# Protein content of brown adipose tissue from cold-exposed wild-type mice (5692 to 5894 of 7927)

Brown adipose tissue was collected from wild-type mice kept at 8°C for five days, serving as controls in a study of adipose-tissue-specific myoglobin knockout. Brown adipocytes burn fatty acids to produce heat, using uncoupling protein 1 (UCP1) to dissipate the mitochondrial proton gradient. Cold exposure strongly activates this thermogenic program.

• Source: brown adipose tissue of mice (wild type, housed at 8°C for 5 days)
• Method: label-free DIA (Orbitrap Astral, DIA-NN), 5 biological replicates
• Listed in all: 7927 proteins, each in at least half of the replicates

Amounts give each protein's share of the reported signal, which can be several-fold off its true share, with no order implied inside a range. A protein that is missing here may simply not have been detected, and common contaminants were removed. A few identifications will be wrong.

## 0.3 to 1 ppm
• Adamtsl4
• Adgrl4
• Ago3
• Alg11
• Alg3
• Alg8
• Anapc7
• Ank3
• Ap4s1
• Apba3
• Apod
• Arl15
• Arl4a
• Atg2b
• Atp11a
• Atxn3
• Brd3
• Bud31
• C1ra
• Cadm1
• Camk1d
• Casc3
• Cbfb
• Cc2d1a
• Ccdc88a
• Cd109
• Cdkn1b
• Cers5
• Ces1
• Cfap20
• Chd8
• Chl1
• Cntnap1
• Col5a1
• Csnk1g3
• Cstf2t
• Ctdnep1
• Ctdsp1
• Ctso
• Cwf19l1
• Dbr1
• Dcaf1
• Ddhd1
• Def6
• Dennd4b
• Dgkd
• Dhx58
• Dmap1
• Dnajc24
• Dph7
• Dyrk1a
• Ebf1
• Efna5
• Eif2ak3
• Evi5
• Exosc1
• F5
• Fam185a
• Fbn2
• Fbxw8
• Ferry3
• Fli1
• Fndc3a
• Frg1
• Fyttd1
• Gab1
• Galnt1
• Gdpd1
• Gdpgp1
• Gpc6
• Gpn3
• Grb10
• Gtf3c5
• Hdac4
• Hlcs
• Hmcn2
• Hyal2
• Ibtk
• Icmt
• Igkv9-120
• Il3ra
• Inpp5f
• Ints1
• Irak2
• Irak3
• Irf2bp2
• Irs2
• Isg20l2
• Jmjd6
• Jmy
• Jph2
• Jsrp1
• Kiaa1671
• Lats1
• Leprot
• Map7
• Mras
• Mreg
• Mrm1
• Msh2
• Msr1
• Myo19
• Naa40
• Nanp
• Nbeal2
• Ndn
• Ngdn
• Noc2l
• Nol3
• Nop16
• Nop2
• Ntpcr
• Ocrl
• Patl1
• Pcbp3
• Pex39
• Pgap1
• Phospho2
• Pla2g4a
• Plp1
• Pno1
• Poglut2
• Pou2f1
• Ppdpf
• Ppie
• Ppp1r14b
• Ppp6r2
• Prg2
• Ptma
• Ptpn2
• Pusl1
• Q9D9H8 – Mitochondrial protein C2orf69 homolog
• Qrich1
• Rab28
• Rab3il1
• Rbbp6
• Rbck1
• Rbfa
• Rbm27
• Rbm42
• Rel
• Rgl3
• Rhoj
• Rmnd5a
• Rnf5
• Rrp12
• Rrp9
• Rtf1
• Rtn1
• Sav1
• Sbk2
• Secisbp2
• Selenon
• Selenow
• Sfswap
• Sft2d3
• Slc1a4
• Slc24a3
• Slc25a48
• Slc30a6
• Slc35a3
• Slc37a2
• Slc38a2
• Slc52a2
• Smurf2
• Snip1
• Specc1
• Sptlc2
• Ssu72
• Tanc2
• Tbc1d7
• Tbl3
• Tex10
• Thbs4
• Thumpd2
• Tmco6
• Tmem182
• Tmem222
• Tmod1
• Tmod2
• Tmub1
• Trappc14
• Trub2
• Tsc1
• Tspan13
• Ttc5
• Ttl
• Ttpa
• Tusc2
• Tusc3
• Uprt
• Usp3
• Was
• Wdfy4
• Wwc2
• Xrcc6
• Yif1a
• Zeb2
• Zmiz1
• Znf143
• Znf512
• Znf598
• Zscan26